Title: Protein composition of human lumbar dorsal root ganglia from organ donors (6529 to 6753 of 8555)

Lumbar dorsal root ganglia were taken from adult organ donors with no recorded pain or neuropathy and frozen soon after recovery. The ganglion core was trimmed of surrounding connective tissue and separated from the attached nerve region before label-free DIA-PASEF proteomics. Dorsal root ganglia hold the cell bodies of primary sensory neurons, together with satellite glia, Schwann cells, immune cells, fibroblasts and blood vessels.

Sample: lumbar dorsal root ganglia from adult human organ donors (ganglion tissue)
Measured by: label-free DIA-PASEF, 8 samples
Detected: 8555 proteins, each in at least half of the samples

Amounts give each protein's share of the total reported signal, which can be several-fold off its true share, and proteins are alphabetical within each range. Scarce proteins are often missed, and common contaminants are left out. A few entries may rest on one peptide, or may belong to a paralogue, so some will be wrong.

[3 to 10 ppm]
Symbol,Name
ADAM11,Disintegrin and metalloproteinase domain-containing protein 11
ADAM15,Disintegrin and metalloproteinase domain-containing protein 15
ADGRA2,Adhesion G protein-coupled receptor A2
ADGRB1,Adhesion G protein-coupled receptor B1
ADGRL2,Adhesion G protein-coupled receptor L2
AKAP10,"A-kinase anchor protein 10, mitochondrial"
AMIGO3,Amphoterin-induced protein 3
ANAPC10,Anaphase-promoting complex subunit 10
AP5B1,AP-5 complex subunit beta-1
APBB2,Amyloid beta precursor protein binding family B member 2
ARHGAP22,Rho GTPase-activating protein 22
ARL6,ADP-ribosylation factor-like protein 6
ATG13,Autophagy-related protein 13
ATL2,Atlastin-2
ATP13A3,Polyamine-transporting ATPase 13A3
BAIAP2L1,BAR/IMD domain-containing adapter protein 2-like 1
BBS1,BBSome complex member BBS1
BCAR1,Breast cancer anti-estrogen resistance protein 1
BMPR2,Bone morphogenetic protein receptor type-2
BOK,Bcl-2-related ovarian killer protein
BTBD9,BTB/POZ domain-containing protein 9
C1orf43,Protein C1orf43
C1QTNF5,Complement C1q tumor necrosis factor-related protein 5
C2orf69,Mitochondrial protein C2orf69
C2orf88,Small membrane A-kinase anchor protein
CBS,Cystathionine beta-synthase
CCDC122,Coiled-coil domain-containing protein 122
CCN2,CCN family member 2
CCNYL1,Cyclin-Y-like protein 1
CDC37L1,Hsp90 co-chaperone Cdc37-like 1
CDK17,Cyclin-dependent kinase 17
CDK5RAP2,CDK5 regulatory subunit-associated protein 2
CDKN2D,Cyclin-dependent kinase 4 inhibitor D
CDO1,Cysteine dioxygenase type 1
CDYL,Chromodomain Y-like protein
CELSR2,Cadherin EGF LAG seven-pass G-type receptor 2
CEP68,Centrosomal protein of 68 kDa
CHD2,Chromodomain-helicase-DNA-binding protein 2
CILP,Cartilage intermediate layer protein 1
CISD3,"CDGSH iron-sulfur domain-containing protein 3, mitochondrial"
CLCN4,H(+)/Cl(-) exchange transporter 4
CLN6,Ceroid-lipofuscinosis neuronal protein 6
CMTM6,CKLF-like MARVEL transmembrane domain-containing protein 6
COBL,Protein cordon-bleu
COQ8B,"Atypical kinase COQ8B, mitochondrial"
CSNK1E,Casein kinase I isoform epsilon
CTH,Cystathionine gamma-lyase
CUEDC1,CUE domain-containing protein 1
CUEDC2,CUE domain-containing protein 2
CYP2W1,Cytochrome P450 2W1
DDX31,ATP-dependent DNA helicase DDX31
DGKQ,Diacylglycerol kinase theta
DHX8,ATP-dependent RNA helicase DHX8
DLG4,Disks large homolog 4
DNASE2,Deoxyribonuclease-2-alpha
DTX3,Probable E3 ubiquitin-protein ligase DTX3
EGFLAM,Pikachurin
EP400,E1A-binding protein p400
EPHA3,Ephrin type-A receptor 3
ERAL1,"GTPase Era, mitochondrial"
ERCC1,DNA excision repair protein ERCC-1
ESAM,Endothelial cell-selective adhesion molecule
ESF1,ESF1 homolog
EVI5,Ecotropic viral integration site 5 protein homolog
F7,Coagulation factor VII
F8A1,40-kDa huntingtin-associated protein
FA2H,Fatty acid 2-hydroxylase
FABP1,"Fatty acid-binding protein, liver"
FAM76B,Protein FAM76B
FAM83F,Protein FAM83F
FBXL18,F-box/LRR-repeat protein 18
FBXL4,F-box/LRR-repeat protein 4
FBXW11,F-box/WD repeat-containing protein 11
FEZ1,Fasciculation and elongation protein zeta-1
FGGY,FGGY carbohydrate kinase domain-containing protein
FGR,Tyrosine-protein kinase Fgr
FLRT3,Leucine-rich repeat transmembrane protein FLRT3
FOXO1,Forkhead box protein O1
GASK1B,Golgi-associated kinase 1B
GATC,"Glutamyl-tRNA(Gln) amidotransferase subunit C, mitochondrial"
GGA2,ADP-ribosylation factor-binding protein GGA2
GPR137B,Integral membrane protein GPR137B
GTDC1,tRNA-queuosine alpha-mannosyltransferase
H2BC17,Histone H2B type 1-O
HOOK2,Protein Hook homolog 2
HSPB2,Heat shock protein beta-2
IGHV1-3,Immunoglobulin heavy variable 1-3
IGHV3-64,Immunoglobulin heavy variable 3-64
IGKV1-8,Immunoglobulin kappa variable 1-8
IGSF1,Immunoglobulin superfamily member 1
IL1RAPL1,Interleukin-1 receptor accessory protein-like 1
INTS9,Integrator complex subunit 9
IPO11,Importin-11
IRAK1,Interleukin-1 receptor-associated kinase 1
ITPKB,Inositol-trisphosphate 3-kinase B
KAT7,Histone acetyltransferase KAT7
KDM2A,Lysine-specific demethylase 2A
KDM5A,Lysine-specific demethylase 5A
KIAA1671,Uncharacterized protein KIAA1671
LIAS,"Lipoyl synthase, mitochondrial"
LOXL3,Lysyl oxidase homolog 3
LPGAT1,Acyl-CoA:lysophosphatidylglycerol acyltransferase 1
MAK16,Protein MAK16 homolog
MANEA,"Glycoprotein endo-alpha-1,2-mannosidase"
MAP2K5,Dual specificity mitogen-activated protein kinase kinase 5
MAPK7,Mitogen-activated protein kinase 7
MAPK8IP1,C-Jun-amino-terminal kinase-interacting protein 1
MCTP1,Multiple C2 and transmembrane domain-containing protein 1
MEGF8,Multiple epidermal growth factor-like domains protein 8
MICALL1,MICAL-like protein 1
MIF4GD,MIF4G domain-containing protein
MTMR3,"Phosphatidylinositol-3,5-bisphosphate 3-phosphatase MTMR3"
MUL1,Mitochondrial ubiquitin ligase activator of NFKB 1
N4BP1,NEDD4-binding protein 1
NAALADL2,Inactive N-acetylated-alpha-linked acidic dipeptidase-like protein 2
NCALD,Neurocalcin-delta
NCOR1,Nuclear receptor corepressor 1
NDUFB1,NADH dehydrogenase [ubiquinone] 1 beta subcomplex subunit 1
NFXL1,NF-X1-type zinc finger protein NFXL1
NFYA,Nuclear transcription factor Y subunit alpha
NOP14,Nucleolar protein 14
NOSTRIN,Nostrin
NOTCH3,Neurogenic locus notch homolog protein 3
NPRL3,GATOR1 complex protein NPRL3
NRIP3,Nuclear receptor-interacting protein 3
NSMCE3,Non-structural maintenance of chromosomes element 3 homolog
OAS1,2'-5'-oligoadenylate synthase 1
ORC3,Origin recognition complex subunit 3
OSTC,Oligosaccharyltransferase complex subunit OSTC
P2RX3,P2X purinoceptor 3
PARD6G,Partitioning defective 6 homolog gamma
PEX1,Peroxisomal ATPase PEX1
PEX12,Peroxisome assembly protein 12
PEX13,Peroxisomal membrane protein PEX13
PGPEP1,Pyroglutamyl-peptidase 1
PHF3,PHD finger protein 3
PHYHIP,Phytanoyl-CoA hydroxylase-interacting protein
PIKFYVE,1-phosphatidylinositol 3-phosphate 5-kinase
PLAC9,Placenta-specific protein 9
PLIN1,Perilipin-1
PLPP7,Inactive phospholipid phosphatase 7
POGLUT2,Protein O-glucosyltransferase 2
POLR2M,
POP1,Ribonucleases P/MRP protein subunit POP1
PPM1M,Protein phosphatase 1M
PPP1R14A,Protein phosphatase 1 regulatory subunit 14A
PRICKLE1,Prickle-like protein 1
PRR14L,Protein PRR14L
QSOX2,Sulfhydryl oxidase 2
RAPGEF4,Rap guanine nucleotide exchange factor 4
RASGRF2,Ras-specific guanine nucleotide-releasing factor 2
REG1A,Lithostathine-1-alpha
RELB,Transcription factor RelB
RFC1,Replication factor C subunit 1
RIC3,Protein RIC-3
RIOX1,Ribosomal oxygenase 1
RPUSD2,Pseudouridylate synthase RPUSD2
RRAGB,Ras-related GTP-binding protein B
S100A16,Protein S100-A16
SCAPER,S phase cyclin A-associated protein in the endoplasmic reticulum
SELENON,Selenoprotein N
SGPP1,Sphingosine-1-phosphate phosphatase 1
SH2B1,SH2B adapter protein 1
SHC4,SHC-transforming protein 4
SLC15A3,Solute carrier family 15 member 3
SLC35E1,Solute carrier family 35 member E1
SLC36A2,Proton-coupled amino acid transporter 2
SLC39A10,Zinc transporter ZIP10
SLITRK1,SLIT and NTRK-like protein 1
SMG7,Nonsense-mediated mRNA decay factor SMG7
SPI1,Transcription factor PU.1
SPPL2B,Signal peptide peptidase-like 2B
SRCAP,Helicase SRCAP
SSU72,RNA polymerase II subunit A C-terminal domain phosphatase SSU72
ST6GALNAC2,"Alpha-N-acetylgalactosaminide alpha-2,6-sialyltransferase 2"
STK32C,Serine/threonine-protein kinase 32C
STOML1,Stomatin-like protein 1
SUFU,Suppressor of fused homolog
SYT2,Synaptotagmin-2
SYTL4,Synaptotagmin-like protein 4
TAB2,TGF-beta-activated kinase 1 and MAP3K7-binding protein 2
TATDN3,Deoxyribonuclease TATDN3
THADA,tRNA (32-2'-O)-methyltransferase regulator THADA
THOC5,THO complex subunit 5
TIMM17A,Mitochondrial import inner membrane translocase subunit Tim17-A
TLR7,Toll-like receptor 7
TM7SF3,Transmembrane 7 superfamily member 3
TMEM120B,Transmembrane protein 120B
TMEM143,Transmembrane protein 143
TNIK,TRAF2 and NCK-interacting protein kinase
TRAF2,TNF receptor-associated factor 2
TRIM33,E3 ubiquitin-protein ligase TRIM33
TRIM65,E3 ubiquitin-protein ligase TRIM65
TRMT1L,tRNA (guanine(27)-N(2))-dimethyltransferase
TRUB2,"Pseudouridylate synthase TRUB2, mitochondrial"
TSC22D2,TSC22 domain family protein 2
TSEN15,tRNA-splicing endonuclease subunit Sen15
TSKU,Tsukushi
TTBK1,Tau-tubulin kinase 1
TTC7A,Tetratricopeptide repeat protein 7A
TTC8,Tetratricopeptide repeat protein 8
TYK2,Non-receptor tyrosine-protein kinase TYK2
UPRT,Uracil phosphoribosyltransferase homolog
URB1,Nucleolar pre-ribosomal-associated protein 1
URI1,Unconventional prefoldin RPB5 interactor 1
USP48,Ubiquitin carboxyl-terminal hydrolase 48
UTP15,U3 small nucleolar RNA-associated protein 15 homolog
VAMP4,Vesicle-associated membrane protein 4
VANGL1,Vang-like protein 1
VIRMA,Protein virilizer homolog
WDFY2,WD repeat and FYVE domain-containing protein 2
WIZ,Protein Wiz
WWC3,Protein WWC3
WWP2,NEDD4-like E3 ubiquitin-protein ligase WWP2
XIAP,E3 ubiquitin-protein ligase XIAP
YJU2,Splicing factor YJU2
ZBTB20,Zinc finger and BTB domain-containing protein 20
ZFAND5,AN1-type zinc finger protein 5
ZFP36L1,mRNA decay activator protein ZFP36L1
ZNF148,Zinc finger protein 148
ZNF34,Zinc finger protein 34
ZNF362,Zinc finger protein 362
ZNF592,Zinc finger protein 592
ZNF800,Zinc finger protein 800
ZNFX1,NFX1-type zinc finger-containing protein 1